# Wdr12, Ribosome biogenesis protein WDR12, Cricetulus griseus

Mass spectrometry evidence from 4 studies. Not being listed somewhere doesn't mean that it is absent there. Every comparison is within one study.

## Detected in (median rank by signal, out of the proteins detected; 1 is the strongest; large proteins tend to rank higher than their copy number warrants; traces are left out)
  CHO-K1GS cells: #810 of 4700 (1 study)
  CHO-K1 cells: #870 of 4400 (3 studies, 790 to 1100)
  CHO cells: #510 of 1100 (1 study)